**Polar metabolites in mouse 3T3-L1 cells at day 4 of MDI adipocyte differentiation versus undifferentiated preadipocytes**

Mouse 3T3-L1 preadipocytes were pushed toward fat cells with the standard MDI cocktail. The cocktail combines IBMX, which raises cAMP, dexamethasone, a glucocorticoid, and insulin. Water-soluble metabolites were extracted four days after induction and compared with those of cells before induction, using capillary electrophoresis mass spectrometry in positive ion mode. The study links glucose-derived α-ketoglutarate to the histone demethylase JMJD1A, which it reports to switch on glycolytic and adipogenic genes such as Pparg.

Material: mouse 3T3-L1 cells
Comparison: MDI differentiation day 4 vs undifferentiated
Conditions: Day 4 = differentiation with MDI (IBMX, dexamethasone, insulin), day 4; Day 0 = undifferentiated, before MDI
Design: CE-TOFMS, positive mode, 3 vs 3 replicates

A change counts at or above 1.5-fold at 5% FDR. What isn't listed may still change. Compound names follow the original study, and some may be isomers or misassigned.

Of 68 compounds tested, 12 were higher and 23 lower in “Day 4” than in “Day 0”.

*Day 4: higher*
Argininosuccinic acid: 3.8×; Citrulline: 2.7×; Nicotinamide: 2.4×; Cytidine: 2×; Pyridoxine: 2×; beta-Alanine: 1.9×; S-Adenosylmethionine: 1.7×; 3-Methylhistidine: 1.7×; 1-Methylnicotinamide: 1.6×; Adenine: 1.5×.

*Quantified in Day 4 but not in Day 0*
N1-Acetylspermidine: 3/3 replicates; Sarcosine: 3/3 replicates.

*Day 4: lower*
Serine: 17×; Choline: 7.1×; Phosphorylcholine: 6.2×; Glutamic acid: 4.7×; Proline: 4.7×; Glutathione disulfide: 3.5×; Tyramine: 3.5×; Ornithine: 3.5×; Ophthalmic acid: 3.5×.
5-Hydroxyindoleacetic acid: 3×; Thymidine: 2.8×; Aspartic acid: 2.5×; Hypotaurine: 2×; Glycerophosphocholine: 1.9×; Taurine: 1.8×; Glycine: 1.7×; Carnosine: 1.6×; Leucine: 1.6×.
Carnitine: 1.5×; Isoleucine: 1.5×.

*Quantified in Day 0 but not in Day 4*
N-Acetylglucosamine: 3/3 replicates; Indole-3-ethanol: 3/3 replicates; Cysteine-glutathione disulfide: 3/3 replicates.

Urea-cycle intermediates diverge: argininosuccinate and citrulline rise while ornithine falls, alongside lower serine, glutamate, proline, choline and phosphorylcholine. The differentiating cells also sit in hormone-containing medium, so some differences may reflect the cocktail as well as the change in cell type. Amounts are per cell, and cells enlarge and differentiate unevenly during adipogenesis.